## queE 7-carboxy-7-deazaguanine synthase in Staphylococcus aureus

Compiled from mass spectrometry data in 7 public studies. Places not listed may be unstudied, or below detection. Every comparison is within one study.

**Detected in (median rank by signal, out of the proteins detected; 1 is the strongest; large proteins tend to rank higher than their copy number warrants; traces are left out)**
* cultured cells | #1000 of 1500 (5 studies, 620 to 1200)

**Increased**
* ciprofloxacin-resistant vs ciprofloxacin-sensitive strain, both in TSB medium — ciprofloxacin-resistant Staphylococcus aureus (strain NCTC 8325 background) vs ciprofloxacin-sensitive Staphylococcus aureus (strain NCTC 8325 background) — 2x (n=3)

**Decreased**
* nanopillar surface NW-850-5 vs smooth titanium control surface — Staphylococcus aureus Newman cells recovered from titanium discs after 24 h — 2.1x (n=3)
* A549 cell infection environment vs TSB medium — ciprofloxacin-resistant Staphylococcus aureus (strain NCTC 8325 background) — 1.5x (n=3)
* 6 h vs 3 h of growth — cells of Staphylococcus aureus USA300 LAC grown in TSB — 1.8x (n=4)
* 16 h vs 3 h of growth — cells of Staphylococcus aureus USA300 LAC grown in TSB — 2.1x (n=4)
* cefazolin (16 µg/mL) vs untreated — Staphylococcus aureus USA300 JE2 cultures in BHI broth — 1.7x (n=3)